**Ndufc2 (NADH dehydrogenase [ubiquinone] 1 subunit C2), Mus musculus (entries 1 to 217 of 435)**

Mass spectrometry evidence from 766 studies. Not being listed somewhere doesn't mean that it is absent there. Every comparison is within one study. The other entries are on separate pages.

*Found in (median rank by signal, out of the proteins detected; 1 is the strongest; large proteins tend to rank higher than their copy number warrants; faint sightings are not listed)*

muscle-tendon junction | no. 66 of 3400 (1 study)
right ventricle | no. 220 of 4800 (4 studies, 140 to 490)
kidney tubules | no. 250 of 6100 (2 studies, 220 to 280)
left ventricle | no. 250 of 4700 (6 studies, 150 to 480)
skeletal muscle fibers | no. 150 of 1500 (3 studies, 66 to 200)
heart | no. 230 of 3300 (40 studies, middle half 170 to 340)
extensor digitorum longus muscle | no. 280 of 3400 (2 studies, 160 to 400)
gastrocnemius muscle | no. 250 of 2700 (7 studies, 130 to 420)
adipose tissue | no. 400 of 6500 (1 study)
cardiac outflow tract | no. 390 of 6200 (1 study)
dentate gyrus | no. 320 of 3800 (2 studies)
left atrium | no. 380 of 5300 (2 studies, 310 to 450)
right atrium | no. 400 of 5500 (2 studies, 290 to 500)
heart infarct border zone | no. 290 of 2900 (1 study)
brown adipose tissue | no. 340 of 3800 (12 studies, middle half 260 to 480)
soleus muscle | no. 300 of 2700 (9 studies, middle half 250 to 370)
cardiomyocytes | no. 230 of 1600 (4 studies, 180 to 460)
skeletal muscle | no. 340 of 3200 (17 studies, middle half 270 to 490)
astrocytes | no. 510 of 6800 (2 studies, 330 to 680)
stomach | no. 550 of 7700 (3 studies, 450 to 680)
tibialis anterior muscle | no. 280 of 1900 (4 studies, 100 to 450)
cultured hippocampal neurons | no. 430 of 4400 (1 study)
intestinal crypts | no. 400 of 3800 (2 studies, 260 to 530)
gastric epithelial cells | no. 430 of 4400 (1 study)
heart left ventricle | no. 330 of 2500 (8 studies, middle half 260 to 440)
hippocampal CA pyramidal cell layer | no. 420 of 3800 (1 study)
intestinal smooth muscle | no. 220 of 960 (1 study)
liver-recruited macrophages | no. 470 of 4600 (1 study)
primary neurons | no. 680 of 9200 (1 study)
cortex | no. 430 of 3400 (4 studies, 300 to 800)
large intestine | no. 660 of 7300 (1 study)
hematopoietic progenitor cells | no. 650 of 6600 (1 study)
Purkinje cells | no. 410 of 2600 (1 study)
ventral tegmental area | no. 460 of 3200 (1 study)
brainstem | no. 570 of 5000 (2 studies, 310 to 830)
diaphragm | no. 640 of 6100 (1 study)
brain endothelial cells | no. 610 of 4900 (4 studies, 320 to 810)
J774A.1 cells | no. 680 of 5900 (1 study)
quadriceps muscle | no. 500 of 3100 (3 studies, 200 to 690)
intestinal epithelial cells | no. 770 of 7300 (1 study)
small intestine epithelium | no. 600 of 4200 (2 studies, 380 to 820)
brain | no. 660 of 5000 (43 studies, middle half 480 to 1100)
oocytes and preimplantation embryos | no. 480 of 2600 (1 study)
kidney | no. 660 of 4800 (28 studies, middle half 460 to 740)
KP-1 cells | no. 580 of 3600 (1 study)
MIN6 cells | no. 730 of 5600 (2 studies, 670 to 790)
KPK cells | no. 590 of 3700 (1 study)
gonadal white adipocytes | no. 860 of 7600 (1 study)
cerebellum | no. 570 of 3400 (11 studies, middle half 320 to 750)
liver sinusoidal endothelial cells | no. 800 of 6500 (1 study)
corpus callosum | no. 710 of 5100 (2 studies, 600 to 820)
hepatocytes | no. 720 of 5300 (4 studies, 280 to 1500)
muscle | no. 590 of 3500 (3 studies, 490 to 1400)
hippocampus | no. 650 of 4200 (43 studies, middle half 480 to 880)
medial prefrontal cortex | no. 500 of 2400 (1 study)
cerebral cortex | no. 700 of 4400 (16 studies, middle half 480 to 930)
dentate gyrus granule cell layer | no. 640 of 3700 (1 study)
glomerulus | no. 680 of 4200 (5 studies, 110 to 1200)
orthotopic ovarian tumor | no. 320 of 930 (1 study)
subcutaneous white adipose tissue | no. 830 of 6100 (3 studies, 780 to 920)
motor cortex | no. 490 of 2100 (1 study)
subcutaneous adipose tissue | no. 840 of 6200 (2 studies, 680 to 1000)
visceral adipose tissue | no. 860 of 6300 (2 studies, 830 to 890)
hippocampal neurons | no. 930 of 7300 (2 studies, 550 to 1300)
primary hepatocytes | no. 770 of 4900 (2 studies, 640 to 900)
gonadal adipose tissue | no. 900 of 6400 (1 study)
colon epithelial cells | no. 860 of 5800 (4 studies, 650 to 1100)
spinal cord | no. 640 of 3300 (6 studies, 410 to 1600)
pancreatic islets | no. 880 of 5900 (5 studies, 470 to 4800)
colon epithelium (Mus musculus with Citrobacter rodentium) | no. 910 of 6300 (1 study)
neural retina | no. 910 of 6200 (2 studies, 900 to 920)
splenic red pulp macrophages | no. 930 of 6400 (1 study)
pluripotent stem cells | no. 980 of 7000 (1 study)
frontal cortex | no. 620 of 2800 (2 studies, 220 to 1000)
striatum | no. 790 of 4500 (9 studies, middle half 490 to 870)
C2C12 myotubes | no. 720 of 3700 (4 studies, 140 to 1300)
hypothalamus | no. 750 of 3900 (7 studies, 330 to 1400)
glomeruli | no. 1200 of 9700 (1 study)
aorta | no. 780 of 4000 (4 studies, 520 to 1100)
pancreas | no. 1000 of 7000 (3 studies, 960 to 1500)
calvaria | no. 850 of 4600 (1 study)
Y1 cells | no. 740 of 3400 (1 study)
liver | no. 880 of 4800 (87 studies, middle half 710 to 1500)
embryonic cerebral cortex | no. 1000 of 6200 (2 studies, 910 to 1100)
dorsal root ganglion | no. 1100 of 7900 (3 studies, 870 to 1600)
small intestine | no. 1000 of 6000 (2 studies, 580 to 1400)
mixed forebrain culture | no. 780 of 3300 (1 study)
intestinal villus | no. 430 of 1000 (1 study)
colon enterocytes | no. 530 of 1500 (1 study)
jejunum | no. 1100 of 6700 (2 studies, 1100 to 1200)
tendon | no. 760 of 3000 (2 studies, 130 to 1400)
triceps brachii muscle | no. 620 of 2000 (1 study)
epididymal white adipose tissue | no. 1000 of 5500 (4 studies, 780 to 1300)
small cell lung cancer cells | no. 1100 of 5700 (1 study)
GT1-7 cells | no. 880 of 3700 (1 study)
BMA3.1A7 cells | no. 1100 of 5500 (1 study)
intestine | no. 1300 of 7600 (3 studies, 1200 to 1600)
peritoneal macrophages | no. 1200 of 6800 (1 study)
colon absorptive progenitor cells | no. 610 of 1600 (1 study)
prostate | no. 830 of 3100 (2 studies, 790 to 880)
circle of Willis | no. 960 of 4000 (1 study)
spleen | no. 1300 of 7000 (10 studies, middle half 1200 to 1700)
Hoxb8 progenitor cells | no. 1100 of 4800 (1 study)
flexor digitorum brevis muscle | no. 630 of 1700 (1 study)
Paneth cells | no. 1100 of 4600 (1 study)
primary myoblasts | no. 1100 of 5000 (2 studies, 840 to 1400)
olfactory bulb | no. 900 of 3200 (2 studies, 340 to 1500)
kidney cortex | no. 650 of 1700 (1 study)
bone marrow inflammatory monocytes | no. 1300 of 6700 (1 study)
retina | no. 1000 of 3800 (14 studies, middle half 850 to 1300)
Paneth cells (Mus musculus with Salmonella enterica) | no. 1100 of 4600 (1 study)
cortical neurons | no. 1100 of 4900 (9 studies, middle half 870 to 2200)
cortical cultures | no. 1100 of 4200 (1 study)
rectus femoris muscle | no. 850 of 2700 (1 study)
trachea | no. 590 of 1300 (1 study)
cecum | no. 1100 of 4200 (1 study)
cone photoreceptors | no. 560 of 1100 (1 study)
thalamus | no. 1200 of 5200 (2 studies, 670 to 1800)
colon crypt stem cells | no. 680 of 1600 (1 study)
ventral mesencephalon | no. 660 of 1500 (1 study)
dorsal root ganglion macrophages | no. 740 of 1900 (1 study)
thymus | no. 1500 of 7800 (3 studies, 1100 to 2300)
microglia | no. 1300 of 5600 (10 studies, middle half 1100 to 1500)
colon | no. 1100 of 3900 (9 studies, middle half 990 to 1400)
prefrontal cortex | no. 1300 of 5600 (4 studies, 250 to 1700)
medial forebrain bundle | no. 690 of 1500 (1 study)
skin | no. 1300 of 5500 (2 studies, 980 to 1700)
osteoclasts | no. 1100 of 3400 (1 study)
pelvis | no. 1400 of 6100 (1 study)
forearm bone | no. 1500 of 6400 (1 study)
C2C12 cells | no. 1400 of 6100 (2 studies, 1400 to 1500)
intestinal organoids | no. 1200 of 4600 (3 studies, 950 to 1500)
kidney (Mus musculus with Mouse kidney parvovirus) | no. 860 of 2100 (1 study)
colon secretory progenitor cells | no. 630 of 1100 (1 study)
reprogrammed hepatocytes | no. 1200 of 3800 (1 study)
cortico-hippocampal neurons | no. 1200 of 3800 (1 study)
calvarial osteoblasts | no. 1300 of 4800 (1 study)
neuroblastoma tumor | no. 1800 of 8200 (2 studies, 1400 to 2100)
caudate putamen | no. 750 of 1500 (1 study)
cortical cultures (Mus musculus with Human alphaherpesvirus 1) | no. 1300 of 4100 (1 study)
distal colon | no. 1500 of 6000 (1 study)
bone marrow | no. 1600 of 6200 (3 studies, 880 to 1800)
Hoxb8-derived macrophages | no. 1400 of 5100 (2 studies, 1300 to 1600)
submandibular gland | no. 1200 of 3900 (1 study)
proximal colon | no. 1600 of 5900 (1 study)
late 2-cell embryo | no. 1500 of 5200 (2 studies, 1300 to 1600)
lung | no. 1600 of 5800 (17 studies, middle half 1400 to 2100)
bone marrow-derived macrophages | no. 1600 of 6200 (8 studies, middle half 1100 to 2400)
pancreatic cancer cells | no. 1700 of 7100 (1 study)
embryonic fibroblasts | no. 1700 of 6400 (19 studies, middle half 1200 to 2300)
nucleus accumbens | no. 860 of 1700 (2 studies, 710 to 1000)
peritoneal exudate cells | no. 1400 of 4700 (1 study)
forebrain excitatory neurons | no. 1400 of 4700 (1 study)
BV-2 cells | no. 1700 of 6100 (4 studies, 1000 to 2700)
lens | no. 1200 of 3100 (2 studies, 860 to 1500)
ileum | no. 1300 of 3600 (2 studies, 740 to 1800)
CD4+ T cells | no. 1700 of 6600 (8 studies, middle half 1400 to 1900)
marginal zone B cells | no. 1500 of 4900 (1 study)
γδT17 cells | no. 1700 of 6100 (1 study)
splenic marginal zone B cells | no. 1500 of 4900 (1 study)
cortical astrocytes | no. 1700 of 6500 (1 study)
CD8+ T cells | no. 1700 of 6600 (13 studies, middle half 1500 to 2400)
sperm | no. 1400 of 4200 (3 studies, 650 to 1600)
bone marrow-derived dendritic cells (Mus musculus with Murine coronavirus) | no. 1100 of 2600 (1 study)
round spermatids | no. 1700 of 6100 (2 studies, 1400 to 2100)
hippocampal slice culture | no. 940 of 1800 (1 study)
MII oocytes | no. 1600 of 5200 (2 studies, 1500 to 1700)
N9 microglia | no. 1800 of 6300 (1 study)
sciatic nerve | no. 1800 of 6400 (5 studies, 1300 to 2400)
forebrain | no. 2000 of 7600 (1 study)
ovary | no. 1900 of 6900 (2 studies, 1400 to 2400)
ileum (Mus musculus with Schistosoma mansoni) | no. 750 of 1100 (1 study)
neural stem cells | no. 1500 of 4000 (3 studies, 880 to 1500)
macrophages | no. 1700 of 5500 (2 studies, 1600 to 1900)
late 1-cell embryo | no. 1700 of 5200 (2 studies, 1600 to 1800)
cortical projection neurons | no. 900 of 1400 (1 study)
RAW264.7 cells | no. 1700 of 5300 (3 studies, 770 to 2200)
spinal cord stem cell cultures | no. 1700 of 4900 (1 study)
peritoneal mast cells | no. 1700 of 4700 (1 study)
MEF cells | no. 1700 of 5100 (1 study)
femur | no. 1900 of 6200 (1 study)
LSK hematopoietic stem and progenitor cells | no. 960 of 1500 (1 study)
alveolar macrophages | no. 1600 of 4000 (1 study)
fibroblasts | no. 2000 of 6400 (2 studies, 1800 to 2200)
preosteoclasts | no. 1900 of 5600 (1 study)
blood progenitor cells | no. 2300 of 8300 (1 study)
monocytic MDSCs | no. 1100 of 1900 (1 study)
activated B cells | no. 2300 of 7800 (2 studies, 2000 to 2600)
testis | no. 1900 of 5200 (9 studies, middle half 1700 to 2200)
Neuro-2a cells | no. 1900 of 5200 (4 studies, 740 to 2200)
bone marrow-derived dendritic cells | no. 1400 of 2900 (2 studies, 1000 to 1800)
T cells | no. 2100 of 6100 (3 studies, 980 to 2800)
somites | no. 2400 of 7500 (1 study)
8-cell embryo | no. 1700 of 3900 (2 studies, 1600 to 1800)
anterior presomitic mesoderm | no. 2400 of 7500 (1 study)
head | no. 2100 of 5800 (1 study)
NSC-34 cells | no. 2200 of 6300 (1 study)
immortalized bone marrow-derived macrophages | no. 2000 of 5100 (3 studies, 650 to 2400)
cardiac endothelial cells | no. 1300 of 2100 (1 study)
Hoxb8-derived neutrophils | no. 1800 of 3900 (1 study)
EpH4 cells | no. 1200 of 1800 (1 study)
spinal cord macrophages | no. 2600 of 8400 (1 study)
sublingual gland | no. 1800 of 3900 (1 study)
naive CD4+ T cells | no. 1600 of 3100 (1 study)
Hoxb8-FL cells | no. 1500 of 2600 (1 study)
superior mesenteric artery | no. 1400 of 2400 (1 study)
bone marrow pro/pre-B cells | no. 1900 of 4200 (1 study)
blastocyst | no. 1900 of 4400 (3 studies, 1500 to 2900)
LM3 cells | no. 2200 of 5800 (1 study)
lung tumor | no. 2100 of 5000 (2 studies, 1800 to 2400)
reticulocytes | no. 1500 of 2700 (1 study)
ML-1 cells | no. 2500 of 7000 (1 study)
Hepa 1-6 cells | no. 2300 of 6100 (2 studies, 880 to 3700)
preCFU-E bone marrow progenitors | no. 2000 of 4400 (1 study)
spermatocytes | no. 2500 of 7000 (1 study)
hippocampal graft (Homo sapiens with Mus musculus) | no. 2600 of 7600 (1 study)
spermatogonia | no. 2600 of 7300 (1 study)